Title: Protein abundance in wild-type prototrophic BY4742 Saccharomyces cerevisiae cells (1 to 237 of 3804)

Whole-cell lysates of a prototrophic BY4742 strain of baker's yeast were digested with trypsin, fractionated and analysed by mass spectrometry. These wild-type cells served as the reference for a study of Hpm1p, the only histidine methyltransferase in budding yeast, which mono-methylates histidine 243 of the large ribosomal subunit protein Rpl3. Cells were grown with stable isotope-labelled lysine and arginine (SILAC) so they could be mixed with the knockout strain for comparison.

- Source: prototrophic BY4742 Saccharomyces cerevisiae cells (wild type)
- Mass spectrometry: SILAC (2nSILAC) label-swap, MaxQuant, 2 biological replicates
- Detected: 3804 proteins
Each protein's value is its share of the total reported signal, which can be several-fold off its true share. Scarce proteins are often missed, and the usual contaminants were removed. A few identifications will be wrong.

1. ENO2 Enolase 2: 33000 ppm
2. CDC19 Pyruvate kinase 1: 22000 ppm
3. PDC1 Pyruvate decarboxylase isozyme 1: 21000 ppm
4. TDH3 Glyceraldehyde-3-phosphate dehydrogenase 3: 19000 ppm
5. TEF1 Elongation factor 1-alpha: 17000 ppm
6. PGK1 Phosphoglycerate kinase: 17000 ppm
7. SSB2 Ribosome-associated molecular chaperone SSB2: 17000 ppm
8. SSA2 Heat shock protein SSA2: 15000 ppm
9. YEF3 Elongation factor 3A: 13000 ppm
10. ADH1 Alcohol dehydrogenase 1: 13000 ppm
11. EFT1 Elongation factor 2: 12000 ppm
12. HSC82 ATP-dependent molecular chaperone HSC82: 12000 ppm
13. GPM1 Phosphoglycerate mutase 1: 11000 ppm
14. FBA1 Fructose-bisphosphate aldolase: 9500 ppm
15. RPL8B Large ribosomal subunit protein eL8B: 9200 ppm
16. PMA1 Plasma membrane ATPase 1: 8600 ppm
17. RPL3 Large ribosomal subunit protein uL3: 8400 ppm
18. RPL4A Large ribosomal subunit protein uL4A: 7800 ppm
19. FAS2 Fatty acid synthase subunit alpha: 7000 ppm
20. FAS1 Fatty acid synthase subunit beta: 6900 ppm
21. RPL7A Large ribosomal subunit protein uL30A: 6800 ppm
22. ACC1 Acetyl-CoA carboxylase: 6400 ppm
23. RPS3 Small ribosomal subunit protein uS3: 6300 ppm
24. RPS1A Small ribosomal subunit protein eS1A: 6300 ppm
25. ALD6 Magnesium-activated aldehyde dehydrogenase, cytosolic: 6200 ppm
26. RPS4B/RPS4A Small ribosomal subunit protein eS4B: 5700 ppm
27. SAH1 Adenosylhomocysteinase: 5600 ppm
28. RPS18B/RPS18A Small ribosomal subunit protein uS13B: 5500 ppm
29. RPL10 Large ribosomal subunit protein uL16: 5400 ppm
30. ILV5 Ketol-acid reductoisomerase, mitochondrial: 5300 ppm
31. PGI1 Glucose-6-phosphate isomerase: 5300 ppm
32. ACT1 Actin: 5200 ppm
33. RPP0 Large ribosomal subunit protein uL10: 5200 ppm
34. RPS9B Small ribosomal subunit protein uS4B: 5100 ppm
35. RPS16B/RPS16A Small ribosomal subunit protein uS9B: 5100 ppm
36. VMA1 V-type proton ATPase catalytic subunit A: 5100 ppm
37. MET6 5-methyltetrahydropteroyltriglutamate--homocysteine methyltransferase: 4900 ppm
38. ASC1 Small ribosomal subunit protein RACK1: 4600 ppm
39. CPA2 Carbamoyl phosphate synthase arginine-specific large chain: 4600 ppm
40. GDH1 NADP-specific glutamate dehydrogenase 1: 4600 ppm
41. SSE1 Heat shock protein homolog SSE1: 4400 ppm
42. AHP1 Peroxiredoxin AHP1: 4100 ppm
43. RPL26B Large ribosomal subunit protein uL24B: 3900 ppm
44. BMH1 Protein BMH1: 3900 ppm
45. RPS8B/RPS8A Small ribosomal subunit protein eS8B: 3900 ppm
46. RPL19B/RPL19A Large ribosomal subunit protein eL19: 3700 ppm
47. RPL20B/RPL20A Large ribosomal subunit protein eL20B: 3700 ppm
48. RPL16A Large ribosomal subunit protein uL13A: 3700 ppm
49. RPS21A Small ribosomal subunit protein eS21A: 3600 ppm
50. SSC1 Import motor subunit, mitochondrial: 3600 ppm
51. RPS5 Small ribosomal subunit protein uS7: 3600 ppm
52. RPS6B/RPS6A Small ribosomal subunit protein eS6B: 3600 ppm
53. TIF1 ATP-dependent RNA helicase eIF4A: 3500 ppm
54. PAB1 Polyadenylate-binding protein, cytoplasmic and nuclear: 3500 ppm
55. STM1 Suppressor protein STM1: 3500 ppm
56. HXK2 Hexokinase-2: 3400 ppm
57. RPS20 Small ribosomal subunit protein uS10: 3400 ppm
58. PFK1 ATP-dependent 6-phosphofructokinase subunit alpha: 3400 ppm
59. RPS14A Small ribosomal subunit protein uS11A: 3300 ppm
60. GPP1 Glycerol-1-phosphate phosphohydrolase 1: 3300 ppm
61. RPL5 Large ribosomal subunit protein uL18: 3200 ppm
62. SOD1 Superoxide dismutase [Cu-Zn]: 3200 ppm
63. GND1 6-phosphogluconate dehydrogenase, decarboxylating 1: 3200 ppm
64. RPS11B/RPS11A Small ribosomal subunit protein uS17B: 3100 ppm
65. PFK2 ATP-dependent 6-phosphofructokinase subunit beta: 3100 ppm
66. RPS0B/RPS0A Small ribosomal subunit protein uS2B: 3100 ppm
67. RPL27A/RPL27B Large ribosomal subunit protein eL27A: 3100 ppm
68. RPS24B/RPS24A Small ribosomal subunit protein eS24B: 3100 ppm
69. RPL1B/RPL1A Large ribosomal subunit protein uL1B: 3000 ppm
70. RPL32 Large ribosomal subunit protein eL32: 3000 ppm
71. RPL35B/RPL35A Large ribosomal subunit protein uL29B: 3000 ppm
72. TMA19 Translationally-controlled tumor protein homolog: 3000 ppm
73. ZEO1 Protein ZEO1: 3000 ppm
74. RPL2B/RPL2A Large ribosomal subunit protein uL2B: 3000 ppm
75. TAL1 Transaldolase: 2900 ppm
76. RPL9A Large ribosomal subunit protein uL6A: 2900 ppm
77. RPL17A Large ribosomal subunit protein uL22A: 2900 ppm
78. URA2 Multifunctional protein URA2: 2800 ppm
79. RPL13A Large ribosomal subunit protein eL13A: 2800 ppm
80. RPS2 Small ribosomal subunit protein uS5: 2800 ppm
81. RPL6B Large ribosomal subunit protein eL6B: 2800 ppm
82. RPS7B Small ribosomal subunit protein eS7B: 2700 ppm
83. RPS19B/RPS19A Small ribosomal subunit protein eS19B: 2700 ppm
84. TKL1 Transketolase 1: 2700 ppm
85. RPS13 Small ribosomal subunit protein uS15: 2700 ppm
86. HSP60 Heat shock protein 60, mitochondrial: 2700 ppm
87. RPL12B/RPL12A Large ribosomal subunit protein uL11B: 2700 ppm
88. RPL14A Large ribosomal subunit protein eL14A: 2700 ppm
89. RPS17B/RPS17A Small ribosomal subunit protein eS17B: 2600 ppm
90. RPL16B Large ribosomal subunit protein uL13B: 2600 ppm
91. CPR1 Peptidyl-prolyl cis-trans isomerase: 2600 ppm
92. ALA1 Alanine--tRNA ligase, mitochondrial: 2600 ppm
93. VMA2 V-type proton ATPase subunit B: 2600 ppm
94. RPS27B/RPS27A Small ribosomal subunit protein eS27B: 2600 ppm
95. RPS25A/RPS25B Small ribosomal subunit protein eS25A: 2500 ppm
96. TEF4 Elongation factor 1-gamma 2: 2400 ppm
97. GUS1 Glutamate--tRNA ligase, cytoplasmic: 2400 ppm
98. RPL18B/RPL18A Large ribosomal subunit protein eL18B: 2400 ppm
99. RPL15A/RPL15B Large ribosomal subunit protein eL15A: 2400 ppm
100. PYC1 Pyruvate carboxylase 1: 2300 ppm
101. GRS1 Glycine--tRNA ligase 1, mitochondrial: 2200 ppm
102. CDC60 Leucine--tRNA ligase, cytoplasmic: 2200 ppm
103. RPS10A Small ribosomal subunit protein eS10A: 2200 ppm
104. ILS1 Isoleucine--tRNA ligase, cytoplasmic: 2100 ppm
105. LEU1 3-isopropylmalate dehydratase: 2100 ppm
106. DED1 ATP-dependent RNA helicase DED1: 2100 ppm
107. RPL21B Large ribosomal subunit protein eL21B: 2100 ppm
108. CDC48 Cell division control protein 48: 2100 ppm
109. EFB1 Elongation factor 1-beta: 2000 ppm
110. HOM2 Aspartate-semialdehyde dehydrogenase: 2000 ppm
111. RPL11B/RPL11A Large ribosomal subunit protein uL5B: 2000 ppm
112. SHM2 Serine hydroxymethyltransferase, cytosolic: 2000 ppm
113. POR1 Non-selective voltage-gated ion channel 1: 2000 ppm
114. OLA1 Obg-like ATPase 1: 2000 ppm
115. TSA1 Peroxiredoxin TSA1: 2000 ppm
116. ADK1 Adenylate kinase: 2000 ppm
117. THR4 Threonine synthase: 2000 ppm
118. IPP1 Inorganic pyrophosphatase: 1900 ppm
119. STI1 Heat shock protein STI1: 1900 ppm
120. THS1 Threonine--tRNA ligase, cytoplasmic: 1900 ppm
121. RPS12 Small ribosomal subunit protein eS12: 1900 ppm
122. RPL25 Large ribosomal subunit protein uL23: 1900 ppm
123. RPL23B/RPL23A Large ribosomal subunit protein uL14B: 1900 ppm
124. SAM2 S-adenosylmethionine synthase 2: 1800 ppm
125. RPL24A Large ribosomal subunit protein eL24A: 1800 ppm
126. ADO1 Adenosine kinase: 1800 ppm
127. RPL28 Large ribosomal subunit protein uL15: 1800 ppm
128. CYS4 Cystathionine beta-synthase: 1800 ppm
129. KAP123 Importin subunit beta-4: 1800 ppm
130. PSA1 Mannose-1-phosphate guanyltransferase: 1800 ppm
131. SES1 Serine--tRNA ligase, cytoplasmic: 1700 ppm
132. VAS1 Valine--tRNA ligase, mitochondrial: 1700 ppm
133. RPL36A Large ribosomal subunit protein eL36A: 1700 ppm
134. SCP160 Protein SCP160: 1700 ppm
135. SSZ1 Ribosome-associated complex subunit SSZ1: 1700 ppm
136. RPS23B/RPS23A Small ribosomal subunit protein uS12B: 1700 ppm
137. SSA1 Heat shock protein SSA1: 1700 ppm
138. HTB2 Histone H2B.2: 1600 ppm
139. KRS1 Lysine--tRNA ligase, cytoplasmic: 1600 ppm
140. ARO4 Phospho-2-dehydro-3-deoxyheptonate aldolase, tyrosine-inhibited: 1600 ppm
141. ATP2 ATP synthase subunit beta, mitochondrial: 1600 ppm
142. PDI1 Protein disulfide-isomerase: 1600 ppm
143. RPS22B/RPS22A Small ribosomal subunit protein uS8B: 1600 ppm
144. RPS7A Small ribosomal subunit protein eS7A: 1600 ppm
145. IMD4 Inosine-5'-monophosphate dehydrogenase 4: 1500 ppm
146. KAR2 Endoplasmic reticulum chaperone BiP: 1500 ppm
147. TPI1 Triosephosphate isomerase: 1500 ppm
148. DPS1 Aspartate--tRNA ligase, cytoplasmic: 1500 ppm
149. NSR1 Nuclear localization sequence-binding protein: 1500 ppm
150. HYP2 Eukaryotic translation initiation factor 5A-1: 1500 ppm
151. ARO1 Pentafunctional AROM polypeptide: 1400 ppm
152. ARG1 Argininosuccinate synthase: 1400 ppm
153. DED81 Asparagine--tRNA ligase, cytoplasmic: 1400 ppm
154. RPS31 Ubiquitin-ribosomal protein eS31 fusion protein: 1400 ppm
155. YHR020W Putative proline--tRNA ligase YHR020W: 1400 ppm
156. HHF1 Histone H4: 1400 ppm
157. ASN2 Asparagine synthetase [glutamine-hydrolyzing] 2: 1400 ppm
158. OYE2 NADPH dehydrogenase 2: 1400 ppm
159. RTN1 Reticulon-like protein 1: 1400 ppm
160. ACO1 Aconitate hydratase, mitochondrial: 1400 ppm
161. SEC53 Phosphomannomutase: 1400 ppm
162. ARO8 Aromatic/aminoadipate aminotransferase 1: 1400 ppm
163. TRP5 Tryptophan synthase: 1300 ppm
164. RPP2B Large ribosomal subunit protein P2B: 1300 ppm
165. GLT1 Glutamate synthase [NADH]: 1300 ppm
166. YDR341C Arginine--tRNA ligase, cytoplasmic: 1300 ppm
167. CHC1 Clathrin heavy chain: 1300 ppm
168. RPS15 Small ribosomal subunit protein uS19: 1300 ppm
169. NOP58 Nucleolar protein 58: 1300 ppm
170. HOM6 Homoserine dehydrogenase: 1300 ppm
171. ERG10 Acetyl-CoA acetyltransferase: 1300 ppm
172. RPL30 Large ribosomal subunit protein eL30: 1300 ppm
173. RPG1 Eukaryotic translation initiation factor 3 subunit A: 1200 ppm
174. ILV3 Dihydroxy-acid dehydratase, mitochondrial: 1200 ppm
175. MBF1 Multiprotein-bridging factor 1: 1200 ppm
176. GLY1 Low specificity L-threonine aldolase: 1200 ppm
177. ASN1 Asparagine synthetase [glutamine-hydrolyzing] 1: 1200 ppm
178. ADE3 C-1-tetrahydrofolate synthase, cytoplasmic: 1200 ppm
179. FUN12 Eukaryotic translation initiation factor 5B: 1200 ppm
180. RPL43B/RPL43A Large ribosomal subunit protein eL43B: 1200 ppm
181. PET9 ADP,ATP carrier protein 2: 1100 ppm
182. ZUO1 Zuotin: 1100 ppm
183. HSP104 Heat shock protein 104: 1100 ppm
184. RPS28A Small ribosomal subunit protein eS28A: 1100 ppm
185. HSP150 Cell wall mannoprotein HSP150: 1100 ppm
186. ATP1 ATP synthase subunit alpha, mitochondrial: 1100 ppm
187. EGD2 Nascent polypeptide-associated complex subunit alpha: 1100 ppm
188. UBA1 Ubiquitin-activating enzyme E1 1: 1100 ppm
189. RPL31B Large ribosomal subunit protein eL31B: 1100 ppm
190. SGT2 Small glutamine-rich tetratricopeptide repeat-containing protein 2: 1100 ppm
191. NOP56 Nucleolar protein 56: 1100 ppm
192. TPM1 Tropomyosin-1: 1100 ppm
193. BAT1 Branched-chain-amino-acid aminotransferase, mitochondrial: 1100 ppm
194. RPS26A Small ribosomal subunit protein eS26A: 1100 ppm
195. NEW1 [NU+] prion formation protein 1: 1100 ppm
196. RPS1B Small ribosomal subunit protein eS1B: 1100 ppm
197. VMA4 V-type proton ATPase subunit E: 1100 ppm
198. GUA1 GMP synthase [glutamine-hydrolyzing]: 1100 ppm
199. RPL33A Large ribosomal subunit protein eL33A: 1000 ppm
200. PIL1 Sphingolipid long chain base-responsive protein PIL1: 1000 ppm
201. DLD3 D-2-hydroxyglutarate--pyruvate transhydrogenase DLD3: 1000 ppm
202. ACS2 Acetyl-coenzyme A synthetase 2: 1000 ppm
203. FUR1 Uracil phosphoribosyltransferase: 1000 ppm
204. GSP1 GTP-binding nuclear protein GSP1/CNR1: 1000 ppm
205. CLU1 Clustered mitochondria protein 1: 1000 ppm
206. ARC1 tRNA-aminoacylation cofactor ARC1: 1000 ppm
207. AAT2 Aspartate aminotransferase, cytoplasmic: 1000 ppm
208. FKS1 1,3-beta-glucan synthase component FKS1: 1000 ppm
209. RPL34A/RPL34B Large ribosomal subunit protein eL34A: 1000 ppm
210. GLN1 Glutamine synthetase: 1000 ppm
211. SUB2 ATP-dependent RNA helicase SUB2: 970 ppm
212. NOP1 rRNA 2'-O-methyltransferase fibrillarin: 970 ppm
213. GCD11 Eukaryotic translation initiation factor 2 subunit gamma: 970 ppm
214. ARO2 Chorismate synthase ARO2: 970 ppm
215. ERG13 Hydroxymethylglutaryl-CoA synthase: 970 ppm
216. PHO88 SRP-independent targeting protein 3: 960 ppm
217. FRS1 Phenylalanine--tRNA ligase beta subunit: 940 ppm
218. HIS4 Histidine biosynthesis trifunctional protein: 940 ppm
219. RPL6A Large ribosomal subunit protein eL6A: 920 ppm
220. ABP1 Actin-binding protein: 920 ppm
221. TIF4631 Eukaryotic initiation factor 4F subunit p150: 920 ppm
222. GLN4 Glutamine--tRNA ligase: 910 ppm
223. LEU4 2-isopropylmalate synthase: 910 ppm
224. TIF3 Eukaryotic translation initiation factor 4B: 900 ppm
225. EGD1 Nascent polypeptide-associated complex subunit beta-1: 900 ppm
226. HSP12 12 kDa heat shock protein: 890 ppm
227. ARB1 ABC transporter ATP-binding protein ARB1: 890 ppm
228. RPL38 Large ribosomal subunit protein eL38: 890 ppm
229. ARG4 Argininosuccinate lyase: 880 ppm
230. BFR1 Nuclear segregation protein BFR1: 880 ppm
231. SPE3 Spermidine synthase SPE3: 870 ppm
232. RPL37A Large ribosomal subunit protein eL37A: 870 ppm
233. MES1 Methionine--tRNA ligase, cytoplasmic: 850 ppm
234. TRX2 Thioredoxin-2: 850 ppm
235. MRH1 Protein MRH1: 840 ppm
236. ERG6 Sterol 24-C-methyltransferase ERG6: 840 ppm
237. TRR1 Thioredoxin reductase 1: 840 ppm

Glycolytic and fermentative enzymes such as enolase 2, pyruvate kinase, pyruvate decarboxylase 1, glyceraldehyde-3-phosphate dehydrogenase 3 and alcohol dehydrogenase 1 dominate the top of the list, as expected for yeast fermenting sugar. Translation elongation factors, Hsp70 and Hsp90 chaperones and many ribosomal proteins follow closely. Rpl3, the methylation target of Hpm1p, is itself among the most abundant proteins.